Macaca fascicularis SYNJ1 (phosphoinositide 5-phosphatase)

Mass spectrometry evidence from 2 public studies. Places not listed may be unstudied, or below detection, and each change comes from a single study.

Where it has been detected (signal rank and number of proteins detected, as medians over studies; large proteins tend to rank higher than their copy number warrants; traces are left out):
• cerebral cortex | rank 250 of 5300 (1 study)
• spinal cord | rank 300 of 5200 (1 study)

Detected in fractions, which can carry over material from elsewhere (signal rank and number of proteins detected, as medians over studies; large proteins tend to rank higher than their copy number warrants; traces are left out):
• cerebral cortex, synaptosomes | rank 560 of 7900 (1 study)